LOC100794937, 40S ribosomal protein S8, Glycine max [I1JM69]

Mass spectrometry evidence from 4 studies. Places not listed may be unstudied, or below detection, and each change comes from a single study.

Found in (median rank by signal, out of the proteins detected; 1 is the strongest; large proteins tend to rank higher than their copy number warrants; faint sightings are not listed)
alternative protein food	no. 310 of 4300 (1 study)
tofu	no. 580 of 1300 (1 study)
seed	no. 1400 of 3500 (1 study)
radicle	no. 1400 of 3100 (1 study)